Protein RibT (ribT) in Bacillus subtilis [P17622]

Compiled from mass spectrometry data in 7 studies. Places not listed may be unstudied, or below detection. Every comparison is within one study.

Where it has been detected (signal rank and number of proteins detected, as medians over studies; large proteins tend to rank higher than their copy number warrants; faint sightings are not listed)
  spores and germinating cells — #720 of 1500 (1 study)
  cultured cells — #950 of 1700 (4 studies, 800 to 1200)
  spores — #1000 of 1800 (1 study)
  pellicle biofilm — #1700 of 2500 (1 study)

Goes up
  3% ethanol (60 min) vs untreated, in Bacillus subtilis PY79 wild-type cells: 2.2-fold (n=3)
  3% ethanol (60 min) vs untreated, in stressosome deletion strain, in Bacillus subtilis PY79 cells with clean deletion of rsbRA-rsbS and all other stressosome components: 3.1-fold (n=3)
  3% ethanol (60 min) vs untreated, in rsbRA/rsbS stop-codon strain, in Bacillus subtilis PY79 cells with stop codons in rsbRA and rsbS and deletion of other stressosome components: quantified only in Stop ethanol (n=3)
  30 min at 54 °C vs before heat shock, ymcA deletion, in Bacillus subtilis cultures grown in LB medium at 37 °C: 2.3-fold (n=3)

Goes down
  rsbRA and rsbS stop codons with other stressosome component deletions vs wild type, untreated, in Bacillus subtilis PY79 cells with stop codons in rsbRA and rsbS and deletion of other stressosome components vs Bacillus subtilis PY79 wild-type cells: quantified only in WT untreated (n=3)